# L3mbtl2 – Lethal(3)malignant brain tumor-like protein 2, Rattus norvegicus [Q3MIF2]

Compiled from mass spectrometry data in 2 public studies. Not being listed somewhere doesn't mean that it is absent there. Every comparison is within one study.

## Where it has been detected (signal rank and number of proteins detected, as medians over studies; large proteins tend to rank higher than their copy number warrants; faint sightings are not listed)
- heart primordium	no. 4300 of 7200 (1 study)
- INS-1E cells	no. 6700 of 10000 (1 study)

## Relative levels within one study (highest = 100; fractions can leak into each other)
- fractions of INS-1E cells: nucleus 100, membranes 36, whole 20, cytoplasm 8

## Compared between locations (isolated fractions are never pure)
- nucleus vs total lysate, in Rattus norvegicus INS-1E cells: 4.6x higher (n=3)